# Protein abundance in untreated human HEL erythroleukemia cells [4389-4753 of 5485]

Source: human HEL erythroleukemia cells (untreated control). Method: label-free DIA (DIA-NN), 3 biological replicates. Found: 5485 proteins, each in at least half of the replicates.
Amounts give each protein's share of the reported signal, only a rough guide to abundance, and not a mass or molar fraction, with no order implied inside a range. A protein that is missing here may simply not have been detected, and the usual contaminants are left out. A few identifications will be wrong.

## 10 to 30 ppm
Alpha-aminoadipic semialdehyde synthase, mitochondrial (AASS); Active breakpoint cluster region-related protein (ABR); Short-chain specific acyl-CoA dehydrogenase, mitochondrial (ACADS); Acyl-CoA-binding domain-containing protein 6 (ACBD6); Lysophosphatidic acid phosphatase type 6 (ACP6); Acylphosphatase-2 (ACYP2); Transcription factor Gibbin (AHDC1); A-kinase anchor protein 12 (AKAP12); Delta-aminolevulinic acid dehydratase (ALAD); RNA demethylase ALKBH5 (ALKBH5); ANKHD1-EIF4EBP3 readthrough (ANKHD1-EIF4EBP3); Ankyrin repeat and MYND domain-containing protein 2 (ANKMY2); Ankyrin repeat domain-containing protein 40 (ANKRD40); AP-3 complex subunit sigma-2 (AP3S2); Amyloid-beta A4 precursor protein-binding family A member 2 (APBA2); Apolipoprotein L2 (APOL2); Brefeldin A-inhibited guanine nucleotide-exchange protein 1 (ARFGEF1); Rho GTPase-activating protein 11A (ARHGAP11A); Rho GTPase-activating protein 35 (ARHGAP35); AT-rich interactive domain-containing protein 4B (ARID4B); Armadillo repeat-containing protein 10 (ARMC10).
ASNSD1 upstream open reading frame protein (ASDURF); ATPase family AAA domain-containing protein 3B (ATAD3B); Activating transcription factor 7-interacting protein 1 (ATF7IP); V-type proton ATPase 116 kDa subunit a 2 (ATP6V0A2); V-type proton ATPase subunit D (ATP6V1D); BAG family molecular chaperone regulator 1 (BAG1); BAG family molecular chaperone regulator 5 (BAG5); Bcl-2-like protein 13 (BCL2L13); Protein bicaudal D homolog 2 (BICD2); Biogenesis of lysosome-related organelles complex 1 subunit 3 (BLOC1S3); BMP-2-inducible protein kinase (BMP2K); BCL2/adenovirus E1B 19 kDa protein-interacting protein 2 (BNIP2); BRCA1-associated protein (BRAP); Transcription factor IIIB 90 kDa subunit (BRF1); UPF0696 protein C11orf68 (C11orf68); Transmembrane protein C16orf54 (C16orf54); Protein Njmu-R1 (C17orf75); Uncharacterized protein C19orf47 (C19orf47); UPF0415 protein C7orf25 (C7orf25); Girdin (CCDC88A); Coiled-coil domain-containing protein 9B (CCDC9B).
G1/S-specific cyclin-D3 (CCND3); Cell cycle progression protein 1 (CCPG1); CMRF35-like molecule 8 (CD300A); Ubiquitin-conjugating enzyme E2 R1 (CDC34); Serine/threonine-protein kinase MRCK alpha (CDC42BPA); Cell division cycle-associated 7-like protein (CDCA7L); Chromodomain Y-like protein (CDYL); Centrosomal protein of 85 kDa (CEP85); Ceramide transfer protein (CERT1); Centrin-2 (CETN2); Chromodomain-helicase-DNA-binding protein 1-like (CHD1L); Serine/threonine-protein kinase Chk2 (CHEK2); Calcium and integrin-binding protein 1 (CIB1); Cytoskeleton-associated protein 2-like (CKAP2L); Ceroid-lipofuscinosis neuronal protein 6 (CLN6); Metal transporter CNNM3 (CNNM3); Centlein (CNTLN); Conserved oligomeric Golgi complex subunit 2 (COG2); Conserved oligomeric Golgi complex subunit 3 (COG3); Conserved oligomeric Golgi complex subunit 4 (COG4); COMM domain-containing protein 3 (COMMD3).
Ubiquinone biosynthesis O-methyltransferase, mitochondrial (COQ3); Atypical kinase COQ8B, mitochondrial (COQ8B); Ceruloplasmin (CP); Cathepsin W (CTSW); Dystroglycan 1 (DAG1); Dynactin subunit 5 (DCTN5); Triacylglycerol hydrolase DDHD2 (DDHD2); Probable ATP-dependent RNA helicase DDX28 (DDX28); ATP-dependent DNA helicase DDX31 (DDX31); Probable ATP-dependent RNA helicase DDX59 (DDX59); ATP-dependent RNA helicase DHX29 (DHX29); ATP-dependent RNA helicase DHX33 (DHX33); ATP-dependent DNA/RNA helicase DHX36 (DHX36); Dynein axonemal assembly factor 10 (DNAAF10); DnaJ homolog subfamily B member 2 (DNAJB2); DnaJ homolog subfamily C member 15 (DNAJC15); Dystonin (DST); Denticleless protein homolog (DTL); ER degradation-enhancing alpha-mannosidase-like protein 3 (EDEM3); Splicing factor ESS-2 homolog (ESS2); Protein phosphatase EYA3 (EYA3).
Gastrotropin (FABP6); Fatty acyl-CoA reductase 2 (FAR2); Fibulin-2 (FBLN2); F-box/LRR-repeat protein 6 (FBXL6); IgG receptor FcRn large subunit p51 (FCGRT); Forkhead box protein P1 (FOXP1); Protein furry homolog-like (FRYL); FUN14 domain-containing protein 2 (FUNDC2); GRB2-associated-binding protein 1 (GAB1); Gigaxonin (GAN); GRIP and coiled-coil domain-containing protein 2 (GCC2); Ganglioside-induced differentiation-associated protein 1 (GDAP1); GDP-L-fucose synthase (GFUS); Glycerol kinase (GK); mRNA export factor GLE1 (GLE1); Guanine nucleotide-binding protein subunit beta-like protein 1 (GNB1L); Dihydroxyacetone phosphate acyltransferase (GNPAT); Golgin subfamily A member 5 (GOLGA5); Golgi SNAP receptor complex member 2 (GOSR2); Vasculin-like protein 1 (GPBP1L1); GPN-loop GTPase 3 (GPN3).
Progranulin (GRN); GrpE protein homolog 2, mitochondrial (GRPEL2); General transcription factor IIE subunit 1 (GTF2E1); General transcription factor IIH subunit 4 (GTF2H4); General transcription factor IIH subunit 5 (GTF2H5); 5-taurinomethyluridine-[tRNA] synthase subunit GTPB3, mitochondrial (GTPBP3); Guanylate cyclase soluble subunit beta-1 (GUCY1B1); Hepatoma-derived growth factor-related protein 3 (HDGFL3); Haloacid dehalogenase-like hydrolase domain-containing protein 2 (HDHD2); HEAT repeat-containing protein 5B (HEATR5B); Probable helicase with zinc finger domain (HELZ); Probable E3 ubiquitin-protein ligase HERC4 (HERC4); Holliday junction recognition protein (HJURP); Heat shock 70 kDa protein 13 (HSPA13); Huntingtin (HTT); Checkpoint protein HUS1 (HUS1); Inhibitor of Bruton tyrosine kinase (IBTK); DNA-binding protein inhibitor ID-1 (ID1); Insulin-like growth factor 2 (IGF2); Inhibitor of nuclear factor kappa-B kinase subunit beta (IKBKB); INO80 complex subunit E (INO80E).
Integrator complex subunit 4 (INTS4); E3 ubiquitin-protein ligase Itchy homolog (ITCH); Tyrosine-protein kinase ITK/TSK (ITK); Protein ITPRID2 (ITPRID2); Influenza virus NS1A-binding protein (IVNS1ABP); Protein Jade-1 (JADE1); KAT8 regulatory NSL complex subunit 1 (KANSL1); Histone acetyltransferase KAT7 (KAT7); Lysine-specific demethylase 3A (KDM3A); Kinesin-like protein KIF20B (KIF20B); Kinesin-like protein KIF23 (KIF23); Kelch domain-containing protein 4 (KLHDC4); GTPase KRas (KRAS); Serine beta-lactamase-like protein LACTB, mitochondrial (LACTB); Linker for activation of T-cells family member 2 (LAT2); Leukocyte receptor cluster member 1 (LENG1); LETM1 domain-containing protein 1 (LETMD1); LIM domain-containing protein 1 (LIMD1); Protein lin-7 homolog C (LIN7C); Lysophosphatidylcholine acyltransferase 2 (LPCAT2); Volume-regulated anion channel subunit LRRC8D (LRRC8D).
LysM and putative peptidoglycan-binding domain-containing protein 2 (LYSMD2); MAD2L1-binding protein (MAD2L1BP); Lysosomal alpha-mannosidase (MAN2B1); Dual specificity mitogen-activated protein kinase kinase 5 (MAP2K5); Mitogen-activated protein kinase kinase kinase 2 (MAP3K2); Mitogen-activated protein kinase kinase kinase kinase 5 (MAP4K5); Microtubule-associated serine/threonine-protein kinase 4 (MAST4); Methyl-CpG-binding domain protein 1 (MBD1); Methyl-CpG-binding domain protein 2 (MBD2); Protein MCM10 homolog (MCM10); Germinal-center associated nuclear protein (MCM3AP); Methyl-CpG-binding protein 2 (MECP2); Mediator of RNA polymerase II transcription subunit 16 (MED16); Mediator of RNA polymerase II transcription subunit 17 (MED17); Mediator of RNA polymerase II transcription subunit 22 (MED22); Mediator of RNA polymerase II transcription subunit 24 (MED24); Mediator of RNA polymerase II transcription subunit 31 (MED31); Mediator of RNA polymerase II transcription subunit 6 (MED6); tRNA N(3)-cytidine methyltransferase METTL2B (METTL2B); Misshapen-like kinase 1 (MINK1); MAP kinase-interacting serine/threonine-protein kinase 1 (MKNK1).
Multimerin-1 (MMRN1); CDK-activating kinase assembly factor MAT1 (MNAT1); Large ribosomal subunit protein bL34m (MRPL34); Myocardin-related transcription factor A (MRTFA); DNA mismatch repair protein Msh3 (MSH3); E3 ubiquitin-protein ligase MSL2 (MSL2); Myotubularin-related protein 9 (MTMR9); Myosin-7 (MYH7); Myosin light chain kinase 3 (MYLK3); Unconventional myosin-Vb (MYO5B); Myocardial zonula adherens protein (MYZAP); Mitotic-spindle organizing protein 2A (MZT2A); N-alpha-acetyltransferase 35, NatC auxiliary subunit (NAA35); NAD kinase 2, mitochondrial (NADK2); Nck-associated protein 5-like (NCKAP5L); NCK-interacting protein with SH3 domain (NCKIPSD); Nuclear receptor coactivator 1 (NCOA1); Natural cytotoxicity triggering receptor 3 ligand 1 (NCR3LG1); Protein NDRG1 (NDRG1); Adaptin ear-binding coat-associated protein 1 (NECAP1); Protein NEDD1 (NEDD1).
Serine/threonine-protein kinase Nek7 (NEK7); Transcriptional repressor NF-X1 (NFX1); Na(+)/H(+) exchange regulatory cofactor NHE-RF2 (NHERF2); Nischarin (NISCH); Nitric oxide-associated protein 1 (NOA1); Nucleolar protein 8 (NOL8); Neurogenic locus notch homolog protein 1 (NOTCH1); Neurogenic locus notch homolog protein 2 (NOTCH2); GATOR1 complex protein NPRL3 (NPRL3); Nuclear receptor 2C2-associated protein (NR2C2AP); Non-structural maintenance of chromosomes element 1 homolog (NSMCE1); U8 snoRNA-decapping enzyme (NUDT16); ADP-ribose pyrophosphatase, mitochondrial (NUDT9); Kinetochore protein Nuf2 (NUF2); Nuclear valosin-containing protein-like (NVL); 5-oxoprolinase (OPLAH); Origin recognition complex subunit 5 (ORC5); Oxysterol-binding protein-related protein 3 (OSBPL3); Oxidoreductase NAD-binding domain-containing protein 1 (OXNAD1); Oxidation resistance protein 1 (OXR1); Protein kinase C and casein kinase substrate in neurons protein 3 (PACSIN3).
Protein mono-ADP-ribosyltransferase PARP12 (PARP12); Protein mono-ADP-ribosyltransferase PARP14 (PARP14); Protein PBDC1 (PBDC1); Propionyl-CoA carboxylase alpha chain, mitochondrial (PCCA); Pericentrin (PCNT); Peroxisomal membrane protein 11B (PEX11B); Phosphatase and actin regulator 4 (PHACTR4); GPI-anchor transamidase (PIGK); Phosphatidylinositol 4,5-bisphosphate 3-kinase catalytic subunit beta isoform (PIK3CB); Type 2 phosphatidylinositol 4,5-bisphosphate 4-phosphatase (PIP4P2); Pirin (PIR); Serine/threonine-protein kinase N2 (PKN2); Pleckstrin homology domain-containing family G member 3 (PLEKHG3); Mismatch repair endonuclease PMS2 (PMS2); Arginine/serine-rich protein PNISR (PNISR); DNA-directed RNA polymerase III subunit RPC2 (POLR3B); Liprin-alpha-1 (PPFIA1); Protein phosphatase 1H (PPM1H); E3 ubiquitin-protein ligase PPP1R11 (PPP1R11); Serine/threonine-protein phosphatase 2A 56 kDa regulatory subunit gamma isoform (PPP2R5C); Serine/threonine-protein phosphatase 4 regulatory subunit 1 (PPP4R1).
Serine/threonine-protein phosphatase 6 regulatory subunit 2 (PPP6R2); Proline-rich protein PRCC (PRCC); Pre-mRNA-processing factor 39 (PRPF39); Proline-rich protein 11 (PRR11); Protein PRRC2B (PRRC2B); Testisin (PRSS21); Phosphatidylserine synthase 1 (PTDSS1); Prostaglandin reductase 3 (PTGR3); Focal adhesion kinase 1 (PTK2); Inactive tyrosine-protein kinase 7 (PTK7); Receptor-type tyrosine-protein phosphatase alpha (PTPRA); Receptor-type tyrosine-protein phosphatase zeta (PTPRZ1); Securin (PTTG1); Pseudouridylate synthase PUS7L (PUS7L); Ras-related protein Rab-33A (RAB33A); Guanine nucleotide exchange factor for Rab-3A (RAB3IL1); Rab GTPase-binding effector protein 2 (RABEP2); Cell cycle checkpoint protein RAD1 (RAD1); DNA repair and recombination protein RAD54B (RAD54B); RAF proto-oncogene serine/threonine-protein kinase (RAF1); Ankycorbin (RAI14).
Probable arginine--tRNA ligase, mitochondrial (RARS2); RCC1-like G exchanging factor-like protein (RCC1L); RCC1 domain-containing protein 1 (RCCD1); Retinol dehydrogenase 10 (RDH10); Reticulophagy regulator 2 (RETREG2); Raftlin (RFTN1); DNA-binding protein RFX5 (RFX5); Regucalcin (RGN); Guanine nucleotide exchange factor subunit RIC1 (RIC1); Ras and Rab interactor-like protein (RINL); Ribosomal oxygenase 2 (RIOX2); E3 ubiquitin-protein transferase RMND5A (RMND5A); E3 ubiquitin-protein ligase RNF167 (RNF167); Rho-associated protein kinase 1 (ROCK1); Ribonuclease P protein subunit p40 (RPP40); Ribosomal protein S6 kinase beta-2 (RPS6KB2); Sterile alpha motif domain-containing protein 9 (SAMD9); SR-related and CTD-associated factor 4 (SCAF4); Stromal cell-derived factor 2 (SDF2); Selenoprotein S (SELENOS); Sentrin-specific protease 6 (SENP6).
Glia-derived nexin (SERPINE2); Histone-lysine N-methyltransferase SETD1A (SETD1A); Sideroflexin-4 (SFXN4); Endophilin-B2 (SH3GLB2); SH3KBP1-binding protein 1 (SHKBP1); Sialate O-acetylesterase (SIAE); SLAM family member 6 (SLAMF6); Solute carrier family 12 member 2 (SLC12A2); Solute carrier family 12 member 7 (SLC12A7); Mitochondrial 2-oxodicarboxylate carrier (SLC25A21); Proton-coupled zinc antiporter SLC30A9, mitochondrial (SLC30A9); Zinc transporter SLC39A7 (SLC39A7); Sodium bicarbonate cotransporter 3 (SLC4A7); Sodium/myo-inositol cotransporter (SLC5A3); Pre-mRNA-splicing factor SLU7 (SLU7); Structural maintenance of chromosomes protein 5 (SMC5); Nonsense-mediated mRNA decay factor SMG8 (SMG8); Beta-1-syntrophin (SNTB1); Sorting nexin-17 (SNX17); Sorting nexin-27 (SNX27); Kinetochore protein Spc25 (SPC25).
Protein Spindly (SPDL1); Cytospin-B (SPECC1); Proto-oncogene tyrosine-protein kinase Src (SRC); Helicase SRCAP (SRCAP); Serglycin (SRGN); STARD3 N-terminal-like protein (STARD3NL); Stonin-2 (STON2); Syntaxin-17 (STX17); Formylglycine-generating enzyme (SUMF1); Small VCP/p97-interacting protein (SVIP); Synaptotagmin-like protein 1 (SYTL1); Transcription initiation factor TFIID subunit 6 (TAF6); Transcription initiation factor TFIID subunit 9 (TAF9); Transcription initiation factor TFIID subunit 9B (TAF9B); Transmembrane anterior posterior transformation protein 1 homolog (TAPT1); TBC1 domain family member 17 (TBC1D17); TATA-box-binding protein (TBP); TATA box-binding protein-like 1 (TBPL1); Telomere length regulation protein TEL2 homolog (TELO2); 52 kDa repressor of the inhibitor of the protein kinase (THAP12); Mitochondrial import inner membrane translocase subunit Tim17-A (TIMM17A).
Transmembrane emp24 domain-containing protein 7 (TMED7); Protein TMED8 (TMED8); Transmembrane protein 106B (TMEM106B); Transmembrane protein 131 (TMEM131); Transmembrane protein 222 (TMEM222); Transmembrane protein 242 (TMEM242); Membralin (TMEM259); TATA element modulatory factor (TMF1); Tumor necrosis factor alpha-induced protein 8 (TNFAIP8); Trinucleotide repeat-containing gene 6B protein (TNRC6B); Tensin-1 (TNS1); Toll-interacting protein (TOLLIP); Target of Myb1 membrane trafficking protein (TOM1); DNA topoisomerase 3-alpha (TOP3A); EKC/KEOPS complex subunit TP53RK (TP53RK); Trafficking protein particle complex subunit 13 (TRAPPC13); Trafficking protein particle complex subunit 2-like protein (TRAPPC2L); Three-prime repair exonuclease 1 (TREX1); Tuberin (TSC2); tRNA-splicing endonuclease subunit Sen15 (TSEN15); tRNA-splicing endonuclease subunit Sen34 (TSEN34).
tRNA-splicing endonuclease subunit Sen54 (TSEN54); Tetraspanin-13 (TSPAN13); Transcription termination factor 2 (TTF2); Gamma-tubulin complex component 4 (TUBGCP4); Thioredoxin domain-containing protein 15 (TXNDC15); Thioredoxin-like protein 4B (TXNL4B); Thioredoxin reductase 2, mitochondrial (TXNRD2); Ubiquitin-conjugating enzyme E2 J1 (UBE2J1); E3 ubiquitin-protein ligase UHRF2 (UHRF2); BRCA1-A complex subunit RAP80 (UIMC1); Protein unc-93 homolog B1 (UNC93B1); Vesicle transport protein USE1 (USE1); Utrophin (UTRN); Vacuolar protein sorting-associated protein 26B (VPS26B); Vacuolar protein sorting-associated protein 37A (VPS37A); Vam6/Vps39-like protein (VPS39); Wings apart-like protein homolog (WAPL); ATPase WRNIP1 (WRNIP1); Xyloside xylosyltransferase 1 (XXYLT1); YEATS domain-containing protein 4 (YEATS4); Zinc finger and BTB domain-containing protein 11 (ZBTB11).
Protein archease (ZBTB8OS); AN1-type zinc finger protein 2B (ZFAND2B); Abscission/NoCut checkpoint regulator (ZFYVE19); Zinc finger MYM-type protein 3 (ZMYM3); Zinc finger protein 384 (ZNF384); E3 SUMO-protein ligase ZNF451 (ZNF451); Zinc finger protein 830 (ZNF830); Zinc finger HIT domain-containing protein 2 (ZNHIT2).